## Hordeum vulgare PfkB domain-containing protein (M0XLC4)

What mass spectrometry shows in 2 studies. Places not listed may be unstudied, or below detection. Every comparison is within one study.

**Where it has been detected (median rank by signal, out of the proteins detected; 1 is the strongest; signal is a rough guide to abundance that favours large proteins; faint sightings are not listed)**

shoot: #21 of 1800 (1 study)
root: #29 of 1900 (1 study)
root tip: #290 of 3900 (1 study)

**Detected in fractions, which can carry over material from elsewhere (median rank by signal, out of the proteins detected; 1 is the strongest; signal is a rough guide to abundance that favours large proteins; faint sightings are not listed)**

root tip, chromosome-depleted fraction: #250 of 4200 (1 study)
root tip, chromosomes: #360 of 3400 (1 study)